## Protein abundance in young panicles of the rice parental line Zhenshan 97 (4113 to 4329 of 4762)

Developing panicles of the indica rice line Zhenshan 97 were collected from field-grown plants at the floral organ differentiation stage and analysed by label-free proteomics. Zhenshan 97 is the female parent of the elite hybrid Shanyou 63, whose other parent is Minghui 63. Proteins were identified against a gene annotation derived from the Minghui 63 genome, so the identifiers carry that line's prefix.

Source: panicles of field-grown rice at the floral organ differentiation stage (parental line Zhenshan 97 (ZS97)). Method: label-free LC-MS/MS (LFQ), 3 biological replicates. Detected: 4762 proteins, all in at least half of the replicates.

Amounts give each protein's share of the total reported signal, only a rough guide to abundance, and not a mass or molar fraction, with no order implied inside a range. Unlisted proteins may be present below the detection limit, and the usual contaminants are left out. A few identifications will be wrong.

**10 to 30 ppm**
protein NRT1/ PTR FAMILY 8.2 isoform X2 (OsMH_01T0039500.1); probable beta-D-xylosidase 2 (OsMH_01T0181000.1); sialyltransferase-like protein 4 (OsMH_02T0015800.1); E2F-associated phosphoprotein (OsMH_02T0416900.1); short-chain dehydrogenase/reductase family 42E member 1 (OsMH_02T0486200.1); diphthamide biosynthesis protein 1 (OsMH_02T0573600.1); nascent polypeptide-associated complex subunit alpha-like protein 1 (OsMH_03T0018200.1); anthranilate phosphoribosyltransferase, chloroplastic isoform X2 (OsMH_03T0021900.1); probable leucine-rich repeat receptor-like protein kinase IMK3 (OsMH_03T0177600.1); transmembrane emp24 domain-containing protein p24delta9 (OsMH_03T0248500.1); nascent polypeptide-associated complex subunit alpha, muscle-specific form (OsMH_03T0482700.4); protein trichome birefringence-like 33 (OsMH_03T0589100.1); dolichyl-phosphate beta-glucosyltransferase (OsMH_03T0592700.2); elongation factor G-1, chloroplastic (OsMH_04T0417200.1); squamosa promoter-binding-like protein 8 (OsMH_04T0521600.1); coleoptile phototropism protein 1-like, partial (OsMH_05T0069700.1); protein SMG9 (OsMH_06T0012000.1); probable protein phosphatase 2C 54 isoform X2 (OsMH_06T0068600.2); putative serine/threonine-protein kinase (OsMH_06T0444900.1); folate synthesis bifunctional protein, mitochondrial isoform X3 (OsMH_07T0418400.1); HEAT repeat-containing protein 6 (OsMH_08T0046700.1); 3-ketoacyl-CoA synthase 17 (OsMH_09T0205800.1); E3 ubiquitin-protein ligase AIP2 (OsMH_09T0267100.1); oryzain gamma chain (OsMH_09T0272800.3); transcription factor 25 (OsMH_09T0337900.3); FH protein interacting protein FIP2 isoform X1 (OsMH_10T0261000.1); regulation of nuclear pre-mRNA domain-containing protein 2 (OsMH_11T0027600.1); 3-hydroxyisobutyryl-CoA hydrolase 1 isoform X1 (OsMH_12T0129600.10); isoflavone reductase homolog (OsMH_12T0130200.2).
probable signal peptidase complex subunit 1 (OsMH_12T0203900.1).

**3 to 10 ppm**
probable ubiquitin-conjugating enzyme E2 23 isoform X4 (OsMH_01T0023800.2); protein IQ-DOMAIN 1-like (OsMH_01T0084800.1); peroxidase P7 (OsMH_01T0095500.1); 30S ribosomal protein S6 (OsMH_01T0108700.1); rapid alkalinization factor (OsMH_01T0144000.1); universal stress protein A-like protein (OsMH_01T0188900.2); pectinesterase (OsMH_01T0195500.1); AMSH-like ubiquitin thioesterase 3 (OsMH_01T0219000.1); tyrosine--tRNA ligase, chloroplastic/mitochondrial (OsMH_01T0294100.1); transmembrane protein 19 (OsMH_01T0300700.1); peroxidase 72 (OsMH_01T0341600.1); inorganic pyrophosphatase 3 (OsMH_01T0395500.2); psbP domain-containing protein 5, chloroplastic (OsMH_01T0414500.3); katanin p60 ATPase-containing subunit A-like 2 (OsMH_01T0462900.2); farnesyl pyrophosphate synthase (OsMH_01T0486300.4); probable glutamate carboxypeptidase 2 (OsMH_01T0519600.1); LRR receptor-like serine/threonine-protein kinase ERECTA (OsMH_01T0525200.1).
phosphatidylglycerophosphatase GEP4, mitochondrial (OsMH_01T0560800.1); 2,3-bisphosphoglycerate-independent phosphoglycerate mutase (OsMH_01T0580400.4); synaptotagmin-2 (OsMH_01T0581500.3); UPF0051 protein slr0074 (OsMH_01T0591600.1); calcium-dependent protein kinase 13 (OsMH_01T0593600.3); U-box domain-containing protein 4 (OsMH_01T0637200.1); KH domain-containing protein At1g09660/At1g09670 (OsMH_01T0639100.1); sister chromatid cohesion 1 protein 4 (OsMH_01T0648100.3); pentatricopeptide repeat-containing protein At2g39620 isoform X1 (OsMH_01T0661500.3); VAMP-like protein YKT61 (OsMH_01T0704100.1); probable aspartyl aminopeptidase (OsMH_01T0707300.1); OsMH_02T0006800.1; retinol dehydrogenase 12 (OsMH_02T0014400.2); uncharacterized RNA-binding protein P16F5.06 (OsMH_02T0034400.1); nuclear pore complex protein NUP160 isoform X1 (OsMH_02T0038100.1); cinnamate beta-D-glucosyltransferase (OsMH_02T0082500.1); protein LYK5 (OsMH_02T0086600.1).
protein ABHD18 (OsMH_02T0088300.1); reticulocalbin-2 (OsMH_02T0113800.5); ADP-ribosylation factor-like protein 2 (OsMH_02T0213000.1); eukaryotic peptide chain release factor GTP-binding subunit ERF3A isoform X2 (OsMH_02T0248800.4); RNA pseudouridine synthase 7 isoform X2 (OsMH_02T0308200.3); probable glycosyltransferase 2 (OsMH_02T0323300.1); mitochondrial fission protein ELM1 (OsMH_02T0327800.1); ribonuclease J isoform X2 (OsMH_02T0331600.5); protein AIG1 (OsMH_02T0349000.1); probable signal peptidase complex subunit 2 (OsMH_02T0353800.1); tuliposide A-converting enzyme 2, chloroplastic (OsMH_02T0356000.1); heterodimeric geranylgeranyl pyrophosphate synthase small subunit, chloroplastic (OsMH_02T0443200.1); tRNA (guanine(9)-N1)-methyltransferase (OsMH_02T0495400.1); chaperone protein dnaJ 16 (OsMH_02T0511200.1); cell number regulator 1 (OsMH_02T0529100.1); phosphoinositide 3-kinase regulatory subunit 4 (OsMH_02T0559000.1); rac-like GTP-binding protein 5 (OsMH_02T0589400.1).
SKP1-like protein 21 isoform X1 (OsMH_03T0005500.2); riboflavin biosynthesis protein PYRD, chloroplastic (OsMH_03T0014300.1); protein-ribulosamine 3-kinase, chloroplastic (OsMH_03T0014600.1); protein RRP6-like 2 (OsMH_03T0048600.5); probable fructokinase-4 (OsMH_03T0054900.1); protein STRUBBELIG-RECEPTOR FAMILY 7 (OsMH_03T0070900.1); N-acetyltransferase 9-like protein isoform X2 (OsMH_03T0081100.1); probable protein S-acyltransferase 22 (OsMH_03T0096200.5); ninja-family protein Os03g0214200 (OsMH_03T0100700.1); GTP-binding protein At2g22870 (OsMH_03T0116100.2); probable E3 ubiquitin-protein ligase LOG2 (OsMH_03T0139300.1); DNA topoisomerase 6 subunit A3 (OsMH_03T0167400.1); guanylate kinase 2, chloroplastic/mitochondrial (OsMH_03T0193500.1); U11/U12 small nuclear ribonucleoprotein 65 kDa protein (OsMH_03T0199200.4); peter Pan-like protein isoform X1 (OsMH_03T0212200.1); inactive beta-amylase 9 (OsMH_03T0216900.1); alpha-N-acetylglucosaminidase (OsMH_03T0231000.4).
importin-5 (OsMH_03T0489300.1); DNA-directed RNA polymerase I subunit RPA12 (OsMH_03T0498300.1); lecithin-cholesterol acyltransferase-like 1 (OsMH_03T0513300.1); autophagy-related protein 16 (OsMH_03T0529700.1); SRSF protein kinase 2-like (OsMH_03T0531800.1); allene oxide synthase 1, chloroplastic (OsMH_03T0546300.1); guanylate-binding protein 5 isoform X2 (OsMH_03T0570900.2); probable acyl-activating enzyme 18, peroxisomal isoform X2 (OsMH_03T0578800.1); nudix hydrolase 16, mitochondrial (OsMH_03T0582700.4); probable cellulose synthase A catalytic subunit 5 (OsMH_03T0604900.2); E3 ubiquitin-protein ligase RNF170 (OsMH_03T0605800.1); kinesin-5 (OsMH_03T0626500.1); endoglucanase 10 (OsMH_03T0628900.1); protein root UVB sensitive 1, chloroplastic (OsMH_04T0194300.1); importin beta-like SAD2 isoform X1 (OsMH_04T0244600.3); prolyl 4-hydroxylase 1 (OsMH_04T0254000.3); exocyst complex component SEC5B (OsMH_04T0322400.1).
probable protein phosphatase 2C 41 (OsMH_04T0344500.2); endoglucanase (OsMH_04T0367500.1); serine/threonine protein phosphatase 2A 57 kDa regulatory subunit B theta isoform (OsMH_04T0371200.1); cyclin-dependent kinase G-2 isoform X1 (OsMH_04T0374000.7); BEACH domain-containing protein C2 (OsMH_04T0430500.1); mitogen-activated protein kinase kinase kinase YODA (OsMH_04T0433300.5); alpha-1,3/1,6-mannosyltransferase ALG2 (OsMH_04T0463900.1); pectin acetylesterase 7 (OsMH_04T0473100.1); zinc finger BED domain-containing protein RICESLEEPER 1-like (OsMH_04T0497800.1); double-strand break repair protein MRE11 (OsMH_04T0503700.1); probable galacturonosyltransferase 10 (OsMH_04T0503800.1); peptidyl-tRNA hydrolase 2, mitochondrial (OsMH_04T0517900.1); U3 small nucleolar ribonucleoprotein protein IMP3 (OsMH_04T0526400.1); KAT8 regulatory NSL complex subunit 3 (OsMH_05T0105300.1); OsMH_05T0137600.1; 50S ribosomal protein L25 (OsMH_05T0163500.1); ras-related protein RGP2 (OsMH_05T0175600.2).
WD repeat-containing protein 91 homolog (OsMH_05T0197900.1); guanine nucleotide-binding protein alpha-1 subunit isoform X1 (OsMH_05T0236900.1); transcription initiation factor TFIID subunit 7 (OsMH_05T0248800.3); anaphase-promoting complex subunit 1 isoform X1 (OsMH_05T0255400.4); ferrochelatase-2, chloroplastic (OsMH_05T0263400.1); coatomer subunit zeta-1 (OsMH_05T0354800.1); carnosine N-methyltransferase (OsMH_05T0398200.1); sulfhydryl oxidase 1 isoform X2 (OsMH_05T0432400.4); aspartic proteinase nepenthesin-2 (OsMH_05T0436300.1); protein N-lysine methyltransferase METTL21A (OsMH_05T0442900.2); 3-ketoacyl-CoA synthase 4 (OsMH_05T0446200.3); tRNA 2-phosphotransferase 1 (OsMH_06T0028500.1); ATP-dependent Clp protease proteolytic subunit-related protein 2, chloroplastic (OsMH_06T0030700.1); probable galacturonosyltransferase 9 (OsMH_06T0110800.1); aluminum-activated malate transporter 9 isoform X1 (OsMH_06T0150100.1); E3 ubiquitin-protein ligase makorin (OsMH_06T0201200.1); protein N-terminal asparagine amidohydrolase isoform X2 (OsMH_06T0393500.1).
cell division cycle protein 27 homolog B isoform X2 (OsMH_06T0397100.4); serine/threonine-protein kinase HT1 (OsMH_06T0434200.3); solanesyl-diphosphate synthase 1, mitochondrial isoform X2 (OsMH_06T0446100.4); protein HEAT-STRESS-ASSOCIATED 32 (OsMH_06T0451100.4); probable cadmium/zinc-transporting ATPase HMA1, chloroplastic isoform X1 (OsMH_06T0457400.2); putative tRNA (cytidine(32)/guanosine(34)-2-O)-methyltransferase (OsMH_06T0472400.1); protein G1 (OsMH_07T0035100.1); valine--tRNA ligase, chloroplastic/mitochondrial 2 (OsMH_07T0056400.3); probable glutathione S-transferase GSTU6 (OsMH_07T0061200.1); heat stress transcription factor A-2b (OsMH_07T0069600.1); glycine-rich cell wall structural protein 1 (OsMH_07T0247800.3); aquaporin PIP2-4 (OsMH_07T0253600.2); trafficking protein particle complex subunit 4 (OsMH_07T0261800.4); endo-1,4-beta-xylanase A-like (OsMH_07T0263900.1); putative leucine-rich repeat receptor-like serine/threonine-protein kinase At2g14440 (OsMH_07T0313600.1); protein indeterminate-domain 1-like (OsMH_07T0385300.1); MADS-box transcription factor 18 (OsMH_07T0407100.4).
WD repeat-containing protein 55 (OsMH_07T0452300.1); momilactone A synthase-like (OsMH_07T0454500.1); phosphoinositide phospholipase C 2 (OsMH_07T0480300.1); UDP-galactose transporter 1 (OsMH_08T0004000.1); cysteine-rich repeat secretory protein 55 (OsMH_08T0030400.1); lysine-specific histone demethylase 1 homolog 2 (OsMH_08T0036200.1); WD repeat-containing protein 76 (OsMH_08T0171200.1); large proline-rich protein bag6-B isoform X1 (OsMH_08T0182500.3); synaptotagmin-5 (OsMH_08T0188900.1); cation-chloride cotransporter 1 (OsMH_08T0220800.2); psbP-like protein 1, chloroplastic isoform X1 (OsMH_08T0244200.1); AP-4 complex subunit sigma (OsMH_08T0297900.2); ATP-dependent 6-phosphofructokinase 5, chloroplastic-like (OsMH_08T0339700.1); probable alpha,alpha-trehalose-phosphate synthase (OsMH_08T0345900.1); transcription factor bHLH130 (OsMH_08T0400600.1); ras-related protein RABA5c (OsMH_08T0417100.1); probable rhamnogalacturonate lyase B (OsMH_08T0442800.1).
protein PHR1-LIKE 1 isoform X1 (OsMH_09T0131000.4); 26S proteasome non-ATPase regulatory subunit 2 homolog A (OsMH_09T0173000.1); delta(8)-fatty-acid desaturase 2 (OsMH_09T0186200.1); protein SAWADEE HOMEODOMAIN HOMOLOG 1 (OsMH_09T0193200.6); bystin (OsMH_09T0198500.2); putative protein TPRXL (OsMH_09T0214500.1); nucleobase-ascorbate transporter 6 (OsMH_09T0221600.4); enhanced ethylene response protein 5 (OsMH_09T0226700.1); probable transcription factor RL9 (OsMH_09T0236800.1); subtilisin-like protease SBT1.8 (OsMH_09T0271300.1); serine/threonine-protein kinase D6PK (OsMH_09T0308100.2); probable polygalacturonase (OsMH_09T0317700.1); putative lysine-specific demethylase JMJD5 (OsMH_09T0318700.1); ADP-ribosylation factor GTPase-activating protein AGD3 (OsMH_09T0333900.1); protein MATERNALLY EXPRESSED GENE 5 (OsMH_09T0346200.1); E3 ubiquitin-protein ligase RGLG1-like isoform X2 (OsMH_09T0380400.1); transmembrane 9 superfamily member 2 (OsMH_10T0013000.1).
hornerin isoform X2 (OsMH_10T0141700.5); ent-cassadiene C2-hydroxylase-like isoform X1 (OsMH_10T0262500.1); double-stranded RNA-binding protein 6 (OsMH_10T0297100.1); CDT1-like protein a, chloroplastic (OsMH_10T0307500.2); 2-haloacrylate reductase (OsMH_10T0364600.1); homeobox-leucine zipper protein ROC3 (OsMH_10T0377800.2); long chain acyl-CoA synthetase 6, peroxisomal isoform X1 (OsMH_11T0040400.5); probable glutathione peroxidase 2 (OsMH_11T0156800.2); sec-independent protein translocase protein TATB, chloroplastic isoform X3 (OsMH_11T0341200.1); auxilin-related protein 2 (OsMH_11T0397600.2); probable trans-2-enoyl-CoA reductase, mitochondrial (OsMH_11T0459600.10); protein Iojap-related, mitochondrial (OsMH_12T0111600.1); mitochondrial inner membrane protease ATP23 (OsMH_12T0153900.1); quinolinate synthase, chloroplastic (OsMH_12T0154900.5); CSC1-like protein HYP1 (OsMH_12T0324200.4); homeobox-leucine zipper protein HOX33 (OsMH_12T0351100.1); structural maintenance of chromosomes protein 1 (OsMH_12T0373500.3).